**Fuca1 Alpha-L-fucosidase, Mesocricetus auratus [A0A1U7QS23]**

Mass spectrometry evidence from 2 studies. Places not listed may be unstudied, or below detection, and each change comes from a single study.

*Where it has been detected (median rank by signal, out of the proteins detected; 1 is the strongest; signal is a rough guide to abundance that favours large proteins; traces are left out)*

inferior colliculus  #3000 of 5000 (1 study)
BHK-21 cells  #4200 of 7000 (1 study)

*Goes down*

hamster BHK-21 fibroblast cells | 4 °C cold exposure vs 37 °C | 1.8x (n=4)